## Oryza sativa Os01g0966300 Alpha-MPP

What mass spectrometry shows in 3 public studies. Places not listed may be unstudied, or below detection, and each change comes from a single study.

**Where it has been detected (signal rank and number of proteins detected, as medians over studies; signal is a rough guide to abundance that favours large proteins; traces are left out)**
leaf; rank 3100 of 7800 (3 studies, 1900 to 3800)
seed; rank 3000 of 6000 (1 study)

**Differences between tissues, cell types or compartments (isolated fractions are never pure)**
Oryza sativa; seed vs leaf: 2-fold lower (n=3)